## Rps20l1 Small ribosomal subunit protein uS10 in Rattus norvegicus

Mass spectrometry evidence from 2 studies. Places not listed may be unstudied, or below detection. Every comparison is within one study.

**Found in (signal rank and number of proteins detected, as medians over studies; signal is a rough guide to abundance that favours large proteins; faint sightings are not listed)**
• liver microtissues; no. 300 of 880 (1 study)
• spermatids; no. 2600 of 4200 (1 study)
• spermatocytes; no. 2700 of 4300 (1 study)
• Sertoli cells; no. 2700 of 4400 (1 study)